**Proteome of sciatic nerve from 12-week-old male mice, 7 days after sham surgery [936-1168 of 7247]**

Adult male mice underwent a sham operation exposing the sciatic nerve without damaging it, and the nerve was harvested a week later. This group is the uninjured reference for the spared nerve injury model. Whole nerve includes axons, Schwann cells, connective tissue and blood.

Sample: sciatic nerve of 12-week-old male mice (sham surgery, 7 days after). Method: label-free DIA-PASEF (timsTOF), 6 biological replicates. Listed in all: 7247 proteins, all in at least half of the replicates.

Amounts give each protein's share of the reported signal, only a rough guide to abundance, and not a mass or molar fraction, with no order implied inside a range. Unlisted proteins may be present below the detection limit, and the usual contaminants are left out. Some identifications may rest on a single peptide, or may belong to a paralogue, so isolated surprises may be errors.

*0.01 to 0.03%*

| gene name | description |
| --- | --- |
| Abhd12 | Lysophosphatidylserine lipase ABHD12 |
| Acaa1a | 3-ketoacyl-CoA thiolase A, peroxisomal |
| Acot1/Acot2/Acot3/… | Acyl-coenzyme A thioesterase 1 |
| Actn2/Actn4 | Alpha-actinin-2 |
| Adipoq | Adiponectin |
| Adss2 | Adenylosuccinate synthetase isozyme 2 |
| Aldh1a2/Aldh2 | Retinal dehydrogenase 2 |
| Aldh7a1 | Alpha-aminoadipic semialdehyde dehydrogenase |
| Alox5ap | Arachidonate 5-lipoxygenase-activating protein |
| Ank2 | Ankyrin-2 |
| Aoc2/Aoc3 | Amine oxidase [copper-containing] 2 |
| Ap1b1/Ap2b1 | AP-1 complex subunit beta-1 |
| Api5 | Apoptosis inhibitor 5 |
| Apoc3 | Apolipoprotein C-III |
| Apoh | Beta-2-glycoprotein 1 |
| Arhgap1 | Rho GTPase-activating protein 1 |
| Arl6ip5 | PRA1 family protein 3 |
| Arl8b | ADP-ribosylation factor-like protein 8B |
| Asah1 | Acid ceramidase |
| Asph | Aspartyl/asparaginyl beta-hydroxylase |
| Atic | Bifunctional purine biosynthesis protein ATIC |
| Atp4a | Potassium-transporting ATPase alpha chain 1 |
| Atp5me | ATP synthase F(0) complex subunit e, mitochondrial |
| Atp6v1h | V-type proton ATPase subunit H |
| Baz2a | Bromodomain adjacent to zinc finger domain protein 2A |
| Blvra | Biliverdin reductase A |
| C4b | Complement C4-B |
| Calb1/Calb2 | Calbindin |
| Calb2 | Calretinin |
| Camk2d | Calcium/calmodulin-dependent protein kinase type II subunit delta |
| Cav2 | Caveolin-2 |
| Cbr2 | Carbonyl reductase [NADPH] 2 |
| Cbx1/Cbx3 | Chromobox protein homolog 1 |
| Cct6b | T-complex protein 1 subunit zeta-2 |
| Cd151 | CD151 antigen |
| Cd47 | Leukocyte surface antigen CD47 |
| Cda | Cytidine deaminase |
| Cdh1 | Cadherin-1 |
| Chchd3 | MICOS complex subunit Mic19 |
| Cltb | Clathrin light chain B |
| Cmbl | Carboxymethylenebutenolidase homolog |
| Cobll1 | Cordon-bleu protein-like 1 |
| Copb1 | Coatomer subunit beta |
| Cope | Coatomer subunit epsilon |
| Coro1c | Coronin-1C |
| Cpne1/Cpne3 | Copine-1 |
| Cstb | Cystatin-B |
| Ctsh | Pro-cathepsin H |
| Ctsz | Cathepsin Z |
| Cttn | Src substrate cortactin |
| Dclk1 | Serine/threonine-protein kinase DCLK1 |
| Ddx39a/Ddx39b | ATP-dependent RNA helicase DDX39A |
| Ddx39b | Spliceosome RNA helicase Ddx39b |
| Ddx3x/Ddx3y | ATP-dependent RNA helicase DDX3X |
| Ddx5 | Probable ATP-dependent RNA helicase DDX5 |
| Decr1 | 2,4-dienoyl-CoA reductase [(3E)-enoyl-CoA-producing], mitochondrial |
| Dpp3 | Dipeptidyl peptidase 3 |
| Dync1i2 | Cytoplasmic dynein 1 intermediate chain 2 |
| Dync1li1 | Cytoplasmic dynein 1 light intermediate chain 1 |
| Dync1li2 | Cytoplasmic dynein 1 light intermediate chain 2 |
| Echs1 | Enoyl-CoA hydratase, mitochondrial |
| Ecm1 | Extracellular matrix protein 1 |
| Eif4h | Eukaryotic translation initiation factor 4H |
| Eml2 | Echinoderm microtubule-associated protein-like 2 |
| Enpep | Glutamyl aminopeptidase |
| Ephb3 | Ephrin type-B receptor 3 |
| Ephx1 | Epoxide hydrolase 1 |
| Etfdh | Electron transfer flavoprotein-ubiquinone oxidoreductase, mitochondrial |
| Ewsr1 | RNA-binding protein EWS |
| F2 | Prothrombin |
| Fdps | Farnesyl pyrophosphate synthase |
| Fermt2 | Fermitin family homolog 2 |
| Fkbp10 | Peptidyl-prolyl cis-trans isomerase FKBP10 |
| Fkbp3 | Peptidyl-prolyl cis-trans isomerase FKBP3 |
| Flot1 | Flotillin-1 |
| Fyn/Yes1 | Tyrosine-protein kinase Fyn |
| G6pd2/G6pdx | Glucose-6-phosphate 1-dehydrogenase 2 |
| Galk2 | N-acetylgalactosamine kinase |
| Gart | Trifunctional purine biosynthetic protein adenosine-3 |
| Gclm | Glutamate--cysteine ligase regulatory subunit |
| Glipr2 | Golgi-associated plant pathogenesis-related protein 1 |
| Glrx3 | Glutaredoxin-3 |
| Gna13 | Guanine nucleotide-binding protein subunit alpha-13 |
| Gpm6b | Neuronal membrane glycoprotein M6-b |
| Gpx4 | Phospholipid hydroperoxide glutathione peroxidase GPX4 |
| Gyg1 | Glycogenin-1 |
| Hdhd2 | Haloacid dehalogenase-like hydrolase domain-containing protein 2 |
| Hdlbp | Vigilin |
| Hibadh | 3-hydroxyisobutyrate dehydrogenase, mitochondrial |
| Hmgcs1 | Hydroxymethylglutaryl-CoA synthase, cytoplasmic |
| Hnrnpa0 | Heterogeneous nuclear ribonucleoprotein A0 |
| Hp | Haptoglobin |
| Hsd17b12 | Very-long-chain 3-oxoacyl-CoA reductase |
| Ifi204/Ifi205a | Interferon-activable protein 204 |
| Ikbip | Inhibitor of nuclear factor kappa-B kinase-interacting protein |
| Inpp1 | Inositol polyphosphate 1-phosphatase |
| Iqgap2 | Ras GTPase-activating-like protein IQGAP2 |
| Itih2 | Inter-alpha-trypsin inhibitor heavy chain H2 |
| Kcnab2 | Voltage-gated potassium channel subunit beta-2 |
| Kctd12 | BTB/POZ domain-containing protein KCTD12 |
| Khdrbs1 | KH domain-containing, RNA-binding, signal transduction-associated protein 1 |
| Kif21a | Kinesin-like protein KIF21A |
| Kif5b | Kinesin-1 heavy chain |
| Klc2 | Kinesin light chain 2 |
| Lama5 | Laminin subunit alpha-5 |
| Lancl1 | Glutathione S-transferase LANCL1 |
| Lbr | Delta(14)-sterol reductase LBR |
| Limch1 | LIM and calponin homology domains-containing protein 1 |
| Lin7a/Lin7b/Lin7c | Protein lin-7 homolog A |
| Lman1 | Protein ERGIC-53 |
| Lpp | Lipoma-preferred partner homolog |
| Lrp1 | Prolow-density lipoprotein receptor-related protein 1 |
| Lsp1 | Lymphocyte-specific protein 1 |
| Lta4h | Leukotriene A-4 hydrolase |
| Map2k1/Map2k2 | Dual specificity mitogen-activated protein kinase kinase 1 |
| Mapre3 | Microtubule-associated protein RP/EB family member 3 |
| Mat2b | Methionine adenosyltransferase 2 subunit beta |
| Mcpt1/Mcpt4 | Mast cell protease 1 |
| Mgst1 | Microsomal glutathione S-transferase 1 |
| Mtap | S-methyl-5'-thioadenosine phosphorylase |
| Mtarc2 | Mitochondrial amidoxime reducing component 2 |
| Mthfd1 | C-1-tetrahydrofolate synthase, cytoplasmic |
| Myo1a/Myo1b | Unconventional myosin-Ia |
| Nae1 | NEDD8-activating enzyme E1 regulatory subunit |
| Nampt | Nicotinamide phosphoribosyltransferase |
| Nans | N-acetylneuraminate-9-phosphate synthase |
| Napa | Alpha-soluble NSF attachment protein |
| NARS1 |  |
| Ncam1 | Neural cell adhesion molecule 1 |
| Ndufa12 | NADH dehydrogenase [ubiquinone] 1 alpha subcomplex subunit 12 |
| Ndufab1 | Acyl carrier protein, mitochondrial |
| Ndufs2 | NADH dehydrogenase [ubiquinone] iron-sulfur protein 2, mitochondrial |
| Ndufs3 | NADH dehydrogenase [ubiquinone] iron-sulfur protein 3, mitochondrial |
| Ndufv1 | NADH dehydrogenase [ubiquinone] flavoprotein 1, mitochondrial |
| Nipsnap1 | Protein NipSnap homolog 1 |
| Nipsnap2 | Protein NipSnap homolog 2 |
| Npc2 | NPC intracellular cholesterol transporter 2 |
| Npepps | Puromycin-sensitive aminopeptidase |
| Nsfl1c | NSFL1 cofactor p47 |
| Nt5c3a | Cytosolic 5'-nucleotidase 3A |
| Nucks1 | Nuclear ubiquitous casein and cyclin-dependent kinase substrate 1 |
| Pa2g4 | Proliferation-associated protein 2G4 |
| Pacsin1 | Protein kinase C and casein kinase substrate in neurons protein 1 |
| Pak1/Pak2/Pak3 | Serine/threonine-protein kinase PAK 1 |
| Palm | Paralemmin-1 |
| Pcbp2/Pcbp3 | Poly(rC)-binding protein 2 |
| Pcolce | Procollagen C-endopeptidase enhancer 1 |
| Pdxk | Pyridoxal kinase |
| Pepd | Xaa-Pro dipeptidase |
| Pgls | 6-phosphogluconolactonase |
| Picalm/Snap91 | Phosphatidylinositol-binding clathrin assembly protein |
| Plin1 | Perilipin-1 |
| Por | NADPH--cytochrome P450 reductase |
| Ppp1cb | Serine/threonine-protein phosphatase PP1-beta catalytic subunit |
| Ppp1r7 | Protein phosphatase 1 regulatory subunit 7 |
| Praf2 | PRA1 family protein 2 |
| Prep | Prolyl endopeptidase |
| Prkar1a | cAMP-dependent protein kinase type I-alpha regulatory subunit |
| Prkcsh | Glucosidase 2 subunit beta |
| Prxl2a | Peroxiredoxin-like 2A |
| Psat1 | Phosphoserine aminotransferase |
| Psma3 | Proteasome subunit alpha type-3 |
| Psmb3 | Proteasome subunit beta type-3 |
| Psmc2 | 26S proteasome regulatory subunit 7 |
| Rab11b | Ras-related protein Rab-11B |
| Rab13/Rab3a/Rab3b/… | Ras-related protein Rab-13 |
| Rab35 | Ras-related protein Rab-35 |
| Rab5b | Ras-related protein Rab-5B |
| Rad23a/Rad23b | UV excision repair protein RAD23 homolog A |
| Rad23b | UV excision repair protein RAD23 homolog B |
| Rap2a/Rap2b/Rap2c | Ras-related protein Rap-2a |
| Rbp1 | Retinol-binding protein 1 |
| Rdx | Radixin |
| Rps12 | Small ribosomal subunit protein eS12 |
| Rps17 | Small ribosomal subunit protein eS17 |
| S100a13 | Protein S100-A13 |
| Sbds | Ribosome maturation protein SBDS |
| Scp2 | Sterol carrier protein 2 |
| Sdcbp | Syntenin-1 |
| Sdhb | Succinate dehydrogenase [ubiquinone] iron-sulfur subunit, mitochondrial |
| Sec23a | Protein transport protein Sec23A |
| Sec61a1/Sec61a2 | Protein transport protein Sec61 subunit alpha isoform 1 |
| Selenbp1/Selenbp2 | Methanethiol oxidase |
| Septin6 | Septin-6 |
| Serbp1 | SERPINE1 mRNA-binding protein 1 |
| Set | Protein SET |
| Sfpq | Splicing factor, proline- and glutamine-rich |
| Sgce | Epsilon-sarcoglycan |
| Sgpl1 | Sphingosine-1-phosphate lyase 1 |
| Sh3pxd2a | SH3 and PX domain-containing protein 2A |
| Slc25a11 | Mitochondrial 2-oxoglutarate/malate carrier protein |
| Slc3a2 | Amino acid transporter heavy chain SLC3A2 |
| Slc4a1 | Band 3 anion transport protein |
| Snap25 | Synaptosomal-associated protein 25 |
| Snd1 | Staphylococcal nuclease domain-containing protein 1 |
| Snta1 | Alpha-1-syntrophin |
| Snx12/Snx3 | Sorting nexin-12 |
| Snx5/Snx6 | Sorting nexin-5 |
| Sod3 | Extracellular superoxide dismutase [Cu-Zn] |
| Srm | Spermidine synthase |
| Srsf3 | Serine/arginine-rich splicing factor 3 |
| Srsf7 | Serine/arginine-rich splicing factor 7 |
| Ssb | Lupus La protein homolog |
| Ssr4 | Translocon-associated protein subunit delta |
| Stat3 | Signal transducer and activator of transcription 3 |
| Stmn2 | Stathmin-2 |
| Stom | Stomatin |
| Strap | Serine-threonine kinase receptor-associated protein |
| Stx7 | Syntaxin-7 |
| Suclg1 | Succinate--CoA ligase [ADP/GDP-forming] subunit alpha, mitochondrial |
| Tagln3 | Transgelin-3 |
| Tardbp | TAR DNA-binding protein 43 |
| Tex264 | Testis-expressed protein 264 homolog |
| Thtpa | Thiamine-triphosphatase |
| Tmed2 | Transmembrane emp24 domain-containing protein 2 |
| Tnni2 | Troponin I, fast skeletal muscle |
| Tnnt1/Tnnt3 | Troponin T, slow skeletal muscle |
| Tsnax | Translin-associated protein X |
| Ttc7b | Tetratricopeptide repeat protein 7B |
| Txnrd1 | Thioredoxin reductase 1, cytoplasmic |
| U2af1 | Splicing factor U2AF 35 kDa subunit |
| Uaca | Uveal autoantigen with coiled-coil domains and ankyrin repeats |
| Ube2m | NEDD8-conjugating enzyme Ubc12 |
| Urod | Uroporphyrinogen decarboxylase |
| Uso1 | General vesicular transport factor p115 |
| Usp14 | Ubiquitin carboxyl-terminal hydrolase 14 |
| Usp9x | Ubiquitin carboxyl-terminal hydrolase 9X |
| Vapa/Vapb | Vesicle-associated membrane protein-associated protein A |
| Vapb | Vesicle-associated membrane protein-associated protein B |
| Vps26a | Vacuolar protein sorting-associated protein 26A |
| Vps29 | Vacuolar protein sorting-associated protein 29 |
| Xdh | Xanthine dehydrogenase/oxidase |
| Yars1 | Tyrosine--tRNA ligase, cytoplasmic |